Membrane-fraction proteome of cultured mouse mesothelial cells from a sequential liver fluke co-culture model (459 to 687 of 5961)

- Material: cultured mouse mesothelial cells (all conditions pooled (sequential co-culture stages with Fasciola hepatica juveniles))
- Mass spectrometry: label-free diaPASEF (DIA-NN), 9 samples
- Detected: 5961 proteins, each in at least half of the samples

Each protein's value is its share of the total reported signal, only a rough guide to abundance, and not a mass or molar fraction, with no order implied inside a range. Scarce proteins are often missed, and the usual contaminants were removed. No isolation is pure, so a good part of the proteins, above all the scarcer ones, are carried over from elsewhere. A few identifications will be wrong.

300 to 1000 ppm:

| Gene | Accession | Protein | Annotated in |
| --- | --- | --- | --- |
| Acads | Q07417 | Short-chain specific acyl-CoA dehydrogenase, mitochondrial | mitochondrion |
| Acadsb | Q9DBL1 | Short/branched chain specific acyl-CoA dehydrogenase, mitochondrial | mitochondrion |
| Acin1 | Q9JIX8 | Apoptotic chromatin condensation inducer in the nucleus | nucleus and nucleoplasm |
| Acly | Q91V92 | ATP-citrate synthase | cytoplasm and cytosol |
| Acot13 | Q9CQR4 | Acyl-coenzyme A thioesterase 13 | cytoplasm and cytosol |
| Acot9 | Q9R0X4 | Acyl-coenzyme A thioesterase 9, mitochondrial | mitochondrion |
| Acsl5 | Q8JZR0 | Long-chain-fatty-acid--CoA ligase 5 | mitochondrion and endoplasmic reticulum |
| Actr2 | P61161 | Actin-related protein 2 | cytoplasm and cytoskeleton |
| Ak4 | Q9WUR9 | Adenylate kinase 4, mitochondrial | mitochondrion |
| Akr1b8 | P45377 | Aldose reductase-related protein 2 | cytoplasm |
| Alcam | Q61490 | CD166 antigen | cell membrane and cell projection |
| Aldh4a1 | Q8CHT0 | Delta-1-pyrroline-5-carboxylate dehydrogenase, mitochondrial | mitochondrion |
| Ap2a2 | P17427 | AP-2 complex subunit alpha-2 | cell membrane and membrane |
| Arf6 | P62331 | ADP-ribosylation factor 6 | cytoplasm and cytosol |
| Arhgdia | Q99PT1 | Rho GDP-dissociation inhibitor 1 | cytoplasm |
| Arl1 | P61211 | ADP-ribosylation factor-like protein 1 | Golgi and membrane |
| Arl2 | Q9D0J4 | ADP-ribosylation factor-like protein 2 | mitochondrion and cytoplasm |
| Arl3 | Q9WUL7 | ADP-ribosylation factor-like protein 3 | Golgi and cytoplasm |
| Arl6ip5 | Q8R5J9 | PRA1 family protein 3 | endoplasmic reticulum and cell membrane |
| Arpc4 | P59999 | Actin-related protein 2/3 complex subunit 4 | cytoplasm and cytoskeleton |
| Asah1 | Q9WV54 | Acid ceramidase | lysosome and secreted |
| Asph | Q8BSY0 | Aspartyl/asparaginyl beta-hydroxylase | endoplasmic reticulum and sarcoplasmic reticulum membrane |
| Atl3 | Q91YH5 | Atlastin-3 | endoplasmic reticulum |
| Atp1b3 | P97370 | Sodium/potassium-transporting ATPase subunit beta-3 | apical cell membrane and basolateral cell membrane |
| Atp5po | Q9DB20 | ATP synthase peripheral stalk subunit OSCP, mitochondrial | mitochondrion |
| Atp6v0a1 | Q9Z1G4 | V-type proton ATPase 116 kDa subunit a 1 | cytoplasmic vesicle and clathrin-coated vesicle membrane |
| Atp6v0d1 | P51863 | V-type proton ATPase subunit d 1 | membrane and lysosome |
| Bcap31 | Q61335 | B-cell receptor-associated protein 31 | endoplasmic reticulum |
| Bclaf1 | Q8K019 | Bcl-2-associated transcription factor 1 | cytoplasm and nucleus |
| Cald1 | E9QA15 | Caldesmon 1 |  |
| Capzb | P47757 | F-actin-capping protein subunit beta | cytoplasm and cytoskeleton |
| Cct2 | P80314 | T-complex protein 1 subunit beta | cytoplasm |
| Cct4 | P80315 | T-complex protein 1 subunit delta | cytoplasm and melanosome |
| Cct6a | P80317 | T-complex protein 1 subunit zeta | cytoplasm |
| Cct7 | P80313 | T-complex protein 1 subunit eta | cytoplasm |
| Cd109 | Q8R422 | CD109 antigen | cell membrane |
| Cdipt | Q8VDP6 | CDP-diacylglycerol--inositol 3-phosphatidyltransferase | endoplasmic reticulum and cell membrane |
| Celf1 | P28659 | CUGBP Elav-like family member 1 | nucleus and cytoplasm |
| Cept1 | Q8BGS7 | Choline/ethanolaminephosphotransferase 1 | endoplasmic reticulum and nucleus |
| Ces1d | Q8VCT4 | Carboxylesterase 1D | endoplasmic reticulum and cytoplasm |
| Ces1f | Q91WU0 | Carboxylesterase 1F | lipid droplet and cytoplasm |
| Cox7a2 | P48771 | Cytochrome c oxidase subunit 7A2, mitochondrial | mitochondrion |
| Cox7c | P17665 | Cytochrome c oxidase subunit 7C, mitochondrial | mitochondrion |
| Cpq | Q9WVJ3 | Carboxypeptidase Q | endoplasmic reticulum and Golgi |
| Creld1 | Q91XD7 | Protein disulfide isomerase Creld1 | membrane |
| Creld2 | Q9CYA0 | Protein disulfide isomerase Creld2 | endoplasmic reticulum |
| Crip2 | Q9DCT8 | Cysteine-rich protein 2 |  |
| Cybc1 | Q3TYS2 | Cytochrome b-245 chaperone 1 | endoplasmic reticulum |
| Cycs | P62897 | Cytochrome c, somatic | mitochondrion |
| D1Pas1/Ddx3y/Ddx3x | P16381 | Putative ATP-dependent RNA helicase Pl10 |  |
| Dbi | P31786 | Acyl-CoA-binding protein | endoplasmic reticulum and Golgi |
| Dbn1 | Q9QXS6 | Drebrin | cytoplasm and cell projection |
| Ddx17 | Q501J6 | Probable ATP-dependent RNA helicase DDX17 | nucleus and nucleolus |
| Ddx23 | D3Z0M9 | Probable ATP-dependent RNA helicase DDX23 |  |
| Ddx54 | Q8K4L0 | ATP-dependent RNA helicase DDX54 | nucleus and nucleolus |
| Ddx6 | P54823 | Probable ATP-dependent RNA helicase DDX6 | cytoplasm and p-body |
| Decr1 | Q9CQ62 | 2,4-dienoyl-CoA reductase [(3E)-enoyl-CoA-producing], mitochondrial | mitochondrion |
| Derl1 | Q99J56 | Derlin-1 | endoplasmic reticulum |
| Dhx15 | O35286 | ATP-dependent RNA helicase DHX15 | nucleus and nucleolus |
| Dkc1 | Q9ESX5 | H/ACA ribonucleoprotein complex subunit DKC1 | nucleus and nucleolus |
| Dnaja3 | Q99M87 | DnaJ homolog subfamily A member 3, mitochondrial | mitochondrion and cytoplasm |
| Dnajc8 | Q6NZB0 | DnaJ homolog subfamily C member 8 | nucleus |
| Dnttip2 | Q8R2M2 | Deoxynucleotidyltransferase terminal-interacting protein 2 | nucleus and nucleolus |
| Edc4 | Q3UJB9 | Enhancer of mRNA-decapping protein 4 | cytoplasm and p-body |
| Eef1b | O70251 | Elongation factor 1-beta |  |
| Eef1d | P57776 | Elongation factor 1-delta | nucleus |
| Eftud2 | O08810 | 116 kDa U5 small nuclear ribonucleoprotein component | nucleus |
| Eif5a | P63242 | Eukaryotic translation initiation factor 5A-1 | cytoplasm and nucleus |
| Elovl5 | Q8BHI7 | Very long chain fatty acid elongase 5 | endoplasmic reticulum and cell projection |
| Epb41l2 | O70318 | Band 4.1-like protein 2 | cytoplasm and cytoskeleton |
| Eppk1 | Q8R0W0 | Epiplakin | cytoplasm and cytoskeleton |
| Erap1 | Q9EQH2 | Endoplasmic reticulum aminopeptidase 1 | endoplasmic reticulum |
| Esyt1 | Q3U7R1 | Extended synaptotagmin-1 | endoplasmic reticulum and cell membrane |
| Etfdh | Q921G7 | Electron transfer flavoprotein-ubiquinone oxidoreductase, mitochondrial | mitochondrion |
| Ewsr1 | Q61545 | RNA-binding protein EWS | nucleus and cytoplasm |
| Ezr | P26040 | Ezrin | apical cell membrane and cell projection |
| Faf2 | Q3TDN2 | FAS-associated factor 2 | cytoplasm and lipid droplet |
| Fdxr | Q61578 | NADPH:adrenodoxin oxidoreductase, mitochondrial | mitochondrion |
| Fkbp10 | Q61576 | Peptidyl-prolyl cis-trans isomerase FKBP10 | endoplasmic reticulum |
| Fkbp1a | P26883 | Peptidyl-prolyl cis-trans isomerase FKBP1A | cytoplasm and cytosol |
| Fkbp3 | Q62446 | Peptidyl-prolyl cis-trans isomerase FKBP3 | nucleus |
| Gar1 | Q9CY66 | H/ACA ribonucleoprotein complex subunit 1 | nucleus and nucleolus |
| Gdi2 | Q61598 | Rab GDP dissociation inhibitor beta | cytoplasm and membrane |
| Get3 | O54984 | ATPase GET3 | cytoplasm and endoplasmic reticulum |
| Glg1 | Q61543 | Golgi apparatus protein 1 | cell membrane and Golgi |
| Glrx5 | Q80Y14 | Glutaredoxin-related protein 5, mitochondrial | mitochondrion |
| Gosr2 | O35166 | Golgi SNAP receptor complex member 2 | Golgi and endoplasmic reticulum |
| Gpx8 | Q9D7B7 | Probable glutathione peroxidase 8 | membrane |
| Grn | P28798 | Progranulin | secreted and lysosome |
| Gusb | P12265 | Beta-glucuronidase | lysosome and endoplasmic reticulum |
| H1-5 | P43276 | Histone H1.5 | nucleus and chromosome |
| Hdlbp | Q8VDJ3 | Vigilin | cytoplasm and nucleus |
| Hmox2 | O70252 | Heme oxygenase 2 | microsome membrane and endoplasmic reticulum |
| Hnrnpdl | Q9Z130 | Heterogeneous nuclear ribonucleoprotein D-like | nucleus and cytoplasm |
| Hnrnph2 | P70333 | Heterogeneous nuclear ribonucleoprotein H2 | nucleus and nucleoplasm |
| Hnrnpul2 | Q00PI9 | Heterogeneous nuclear ribonucleoprotein U-like protein 2 | nucleus |
| Hsdl2 | Q2TPA8 | Hydroxysteroid dehydrogenase-like protein 2 | peroxisome and mitochondrion |
| Iars1 | Q8BU30 | Isoleucine--tRNA ligase, cytoplasmic | cytoplasm and cytosol |
| Ilf2 | Q9CXY6 | Interleukin enhancer-binding factor 2 | nucleus and nucleolus |
| Immt | Q8CAQ8 | MICOS complex subunit Mic60 | mitochondrion |
| Kdm1a | Q6ZQ88 | Lysine-specific histone demethylase 1A | nucleus and chromosome |
| Kpna2 | P52293 | Importin subunit alpha-1 | cytoplasm and nucleus |
| Ldlr | P35951 | Low-density lipoprotein receptor | cell membrane and membrane |
| Lgals1 | P16045 | Galectin-1 | secreted and extracellular space |
| Lsm4 | Q9QXA5 | U6 snRNA-associated Sm-like protein LSm4 | nucleus |
| Luc7l2 | Q7TNC4 | Putative RNA-binding protein Luc7-like 2 | nucleus and nucleoplasm |
| M6pr | P24668 | Cation-dependent mannose-6-phosphate receptor | lysosome |
| Mbnl2 | Q8C181 | Muscleblind-like protein 2 | nucleus and cytoplasm |
| Mcm2 | P97310 | DNA replication licensing factor MCM2 | nucleus and chromosome |
| Mcm7 | Q61881 | DNA replication licensing factor MCM7 | nucleus and chromosome |
| Mdh1 | P14152 | Malate dehydrogenase, cytoplasmic | cytoplasm and cytosol |
| Mif | P34884 | Macrophage migration inhibitory factor | secreted and cytoplasm |
| Mlec | Q6ZQI3 | Malectin | endoplasmic reticulum |
| Mpst | Q99J99 | 3-mercaptopyruvate sulfurtransferase | cytoplasm and mitochondrion |
| Mrps27 | Q8BK72 | Small ribosomal subunit protein mS27 | cytoplasm and mitochondrion |
| Mrps34 | Q9JIK9 | Small ribosomal subunit protein mS34 | mitochondrion |
| Mta2 | Q9R190 | Metastasis-associated protein MTA2 | nucleus |
| Mtch2 | Q791V5 | Mitochondrial carrier homolog 2 | mitochondrion |
| Myl12b | Q3THE2 | Myosin regulatory light chain 12B |  |
| Myo1c | Q9WTI7 | Unconventional myosin-Ic | cytoplasm and nucleus |
| Myof | Q69ZN7 | Myoferlin | cell membrane and nucleus |
| Napa | Q9DB05 | Alpha-soluble NSF attachment protein | cell membrane |
| Naxe | Q8K4Z3 | NAD(P)H-hydrate epimerase | mitochondrion and secreted |
| Ncln | Q8VCM8 | BOS complex subunit NCLN | endoplasmic reticulum |
| Ncstn | P57716 | Nicastrin | membrane and cytoplasmic vesicle membrane |
| Ndufs6 | P52503 | NADH dehydrogenase [ubiquinone] iron-sulfur protein 6, mitochondrial | mitochondrion |
| Nfs1 | Q9Z1J3 | Cysteine desulfurase | mitochondrion |
| Nfu1 | Q9QZ23 | NFU1 iron-sulfur cluster scaffold homolog, mitochondrial | mitochondrion and cytoplasm |
| Nln | Q91YP2 | Neurolysin, mitochondrial | mitochondrion and cytoplasm |
| Nnt | Q61941 | NAD(P) transhydrogenase, mitochondrial | mitochondrion |
| Nolc1 | E9Q5C9 | Nucleolar and coiled-body phosphoprotein 1 | nucleus and nucleolus |
| Nomo1 | Q6GQT9 | BOS complex subunit NOMO1 | endoplasmic reticulum |
| Nop58 | Q6DFW4 | Nucleolar protein 58 | nucleus and nucleolus |
| Nras/Kras/Hras | P08556 | GTPase NRas | cell membrane and Golgi |
| Nucb2 | P81117 | Nucleobindin-2 | cytoplasm and perikaryon |
| Numa1 | E9Q7G0 | Nuclear mitotic apparatus protein 1 | nucleus and nucleoplasm |
| Opa1 | P58281 | Dynamin-like GTPase OPA1, mitochondrial | mitochondrion |
| Ostc | Q78XF5 | Oligosaccharyltransferase complex subunit OSTC | endoplasmic reticulum and membrane |
| Pcca | Q91ZA3 | Propionyl-CoA carboxylase alpha chain, mitochondrial | mitochondrion |
| Pccb | Q99MN9 | Propionyl-CoA carboxylase beta chain, mitochondrial | mitochondrion |
| Pcna | P17918 | Proliferating cell nuclear antigen | nucleus |
| Pitrm1 | Q8K411 | Presequence protease, mitochondrial | mitochondrion |
| Pofut1 | Q91ZW2 | GDP-fucose protein O-fucosyltransferase 1 | endoplasmic reticulum |
| Pofut2 | Q8VHI3 | GDP-fucose protein O-fucosyltransferase 2 | endoplasmic reticulum and Golgi |
| Prc1 | Q99K43 | Protein regulator of cytokinesis 1 | nucleus and cytoplasm |
| Prdx6 | O08709 | Peroxiredoxin-6 | cytoplasm and lysosome |
| Prpf19 | Q99KP6 | Pre-mRNA-processing factor 19 | nucleus and nucleoplasm |
| Psap | Q61207 | Prosaposin | secreted and lysosome |
| Psma4 | Q9R1P0 | Proteasome subunit alpha type-4 | cytoplasm and nucleus |
| Psma7 | Q9Z2U0 | Proteasome subunit alpha type-7 | cytoplasm and nucleus |
| Psmd11 | Q8BG32 | 26S proteasome non-ATPase regulatory subunit 11 |  |
| Rab2a | P53994 | Ras-related protein Rab-2A | endoplasmic reticulum and melanosome |
| Raly | Q64012 | RNA-binding protein Raly | nucleus |
| Rap1b | Q99JI6 | Ras-related protein Rap-1b | cell membrane and cytoplasm |
| Rbm39 | Q8VH51 | RNA-binding protein 39 | nucleus |
| Rdh11 | Q9QYF1 | Retinol dehydrogenase 11 | endoplasmic reticulum |
| Reep5 | Q60870 | Receptor expression-enhancing protein 5 | endoplasmic reticulum and sarcoplasmic reticulum membrane |
| Rer1 | Q9CQU3 | Protein RER1 | Golgi |
| Rhoa | Q9QUI0 | Transforming protein RhoA | cell membrane and cytoplasm |
| Rpl36a | P83882 | Large ribosomal subunit protein eL42 | cytoplasm |
| Rplp2 | P99027 | Large ribosomal subunit protein P2 |  |
| Rps17 | P63276 | Small ribosomal subunit protein eS17 | cytoplasm and nucleus |
| Rsl1d1 | Q8BVY0 | Ribosomal L1 domain-containing protein 1 | nucleus and nucleolus |
| Ruvbl1 | P60122 | RuvB-like 1 | nucleus and nucleoplasm |
| S100a10 | P08207 | Protein S100-A10 |  |
| Samm50 | Q8BGH2 | Sorting and assembly machinery component 50 homolog | mitochondrion and cytoplasm |
| Scarb2 | O35114 | Lysosome membrane protein 2 | lysosome |
| Scpep1 | Q920A5 | Retinoid-inducible serine carboxypeptidase | secreted |
| Sdhb | Q9CQA3 | Succinate dehydrogenase [ubiquinone] iron-sulfur subunit, mitochondrial | mitochondrion |
| Sec63 | Q8VHE0 | Translocation protein SEC63 homolog | endoplasmic reticulum |
| Septin2 | P42208 | Septin-2 | cytoplasm and cytoskeleton |
| Slc16a1 | P53986 | Monocarboxylate transporter 1 | cell membrane and basolateral cell membrane |
| Slc1a5 | P51912 | Neutral amino acid transporter B(0) | cell membrane and melanosome |
| Slc25a1 | Q8JZU2 | Tricarboxylate transport protein, mitochondrial | mitochondrion |
| Slc25a12 | Q8BH59 | Electrogenic aspartate/glutamate antiporter SLC25A12, mitochondrial | mitochondrion |
| Slc25a22 | Q9D6M3 | Mitochondrial glutamate carrier 1 | mitochondrion |
| Slc2a1 | P17809 | Solute carrier family 2, facilitated glucose transporter member 1 | cell membrane and photoreceptor inner segment |
| Snrpa1 | P57784 | U2 small nuclear ribonucleoprotein A' | nucleus |
| Snrpd1 | P62315 | Small nuclear ribonucleoprotein Sm D1 | cytoplasm and cytosol |
| Snx3 | O70492 | Sorting nexin-3 | early endosome and cytoplasmic vesicle |
| Spcs3 | Q6ZWQ7 | Signal peptidase complex subunit 3 | endoplasmic reticulum |
| Sptan1 | P16546 | Spectrin alpha chain, non-erythrocytic 1 | cytoplasm and cytoskeleton |
| Sqle | P52019 | Squalene monooxygenase | microsome membrane and endoplasmic reticulum |
| Srrt | Q99MR6 | Serrate RNA effector molecule homolog | nucleus and nucleoplasm |
| Srsf6 | Q3TWW8 | Serine/arginine-rich splicing factor 6 | nucleus |
| Ssb | P32067 | Lupus La protein homolog | nucleus |
| Ssr3 | Q9DCF9 | Translocon-associated protein subunit gamma | endoplasmic reticulum |
| Stip1 | Q60864 | Stress-induced-phosphoprotein 1 | cytoplasm and nucleus |
| Sts | P50427 | Steryl-sulfatase | microsome membrane and endoplasmic reticulum |
| Sumf2 | Q8BPG6 | Inactive C-alpha-formylglycine-generating enzyme 2 | endoplasmic reticulum |
| Taf6l | Q8R2K4 | TAF6-like RNA polymerase II p300/CBP-associated factor-associated factor 65 kDa subunit 6L | nucleus |
| Tcaf2 | Q921K8 | TRPM8 channel-associated factor 2 | cell membrane |
| Tcp1 | P11983 | T-complex protein 1 subunit alpha | cytoplasm and cytosol |
| Tfb1m | Q8JZM0 | Dimethyladenosine transferase 1, mitochondrial | mitochondrion |
| Thoc2 | B1AZI6 | THO complex subunit 2 | nucleus and cytoplasm |
| Tm9sf3 | Q9ET30 | Transmembrane 9 superfamily member 3 | membrane |
| Tmem109 | Q3UBX0 | Voltage-gated monoatomic cation channel TMEM109 | nucleus and endoplasmic reticulum |
| Tmem263 | Q9DAM7 | Transmembrane protein 263 | membrane |
| Tomm22 | Q9CPQ3 | Mitochondrial import receptor subunit TOM22 homolog | mitochondrion |
| Tor1aip1 | Q921T2 | Torsin-1A-interacting protein 1 | nucleus |
| Tpm2 | P58774 | Tropomyosin beta chain | cytoplasm and cytoskeleton |
| Tpr | F6ZDS4 | Nucleoprotein TPR | nucleus and nuclear pore complex |
| Tra2b | P62996 | Transformer-2 protein homolog beta | nucleus |
| Trmt10c | Q3UFY8 | tRNA methyltransferase 10 homolog C | mitochondrion |
| Tspan3 | Q9QY33 | Tetraspanin-3 | membrane |
| Tspan6 | O70401 | Tetraspanin-6 | membrane |
| Tuba8 | Q9JJZ2 | Tubulin alpha-8 chain | cytoplasm and cytoskeleton |
| Twsg1 | Q9EP52 | Twisted gastrulation protein homolog 1 | secreted |
| U2af1 | Q9D883 | Splicing factor U2AF 35 kDa subunit | nucleus |
| Ube2n | P61089 | Ubiquitin-conjugating enzyme E2 N | nucleus and cytoplasm |
| Uqcr10 | Q8R1I1 | Cytochrome b-c1 complex subunit 9 | mitochondrion |
| Vapa | Q9WV55 | Vesicle-associated membrane protein-associated protein A | endoplasmic reticulum and cell membrane |
| Vkorc1l1 | Q6TEK5 | Vitamin K epoxide reductase complex subunit 1-like protein 1 | endoplasmic reticulum |
| Zmpste24 | Q80W54 | CAAX prenyl protease 1 homolog | endoplasmic reticulum and nucleus |

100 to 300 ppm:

| Gene | Accession | Protein | Annotated in |
| --- | --- | --- | --- |
| Cct5 | P80316 | T-complex protein 1 subunit epsilon | cytoplasm and cytoskeleton |
| Clic4 | Q9QYB1 | Chloride intracellular channel protein 4 | cytoplasm and cytoskeleton |
| Cttn | Q60598 | Src substrate cortactin | cytoplasm and cytoskeleton |
| Cyb5r1 | Q9DB73 | NADH-cytochrome b5 reductase 1 | membrane |
| Gtpbp4 | Q99ME9 | GTP-binding protein 4 | nucleus and nucleolus |
| Lman2l | P59481 | VIP36-like protein | endoplasmic reticulum and Golgi |
| Lnpep | Q8C129 | Leucyl-cystinyl aminopeptidase | cell membrane and endomembrane system |
| Mgst3 | Q9CPU4 | Glutathione S-transferase 3, mitochondrial | mitochondrion |
| Mrpl17 | Q9D8P4 | Large ribosomal subunit protein bL17m | mitochondrion |
| Mrps10 | Q80ZK0 | Small ribosomal subunit protein uS10m | mitochondrion |
| Msn | P26041 | Moesin | cell membrane and cytoplasm |
| Ndufaf7 | Q9CWG8 | Protein arginine methyltransferase NDUFAF7, mitochondrial | mitochondrion |
| Pdcd11 | Q6NS46 | Protein RRP5 homolog | nucleus and nucleolus |
| Rhog | P84096 | Rho-related GTP-binding protein RhoG | cell membrane |
| Sfxn3 | Q91V61 | Sideroflexin-3 | mitochondrion |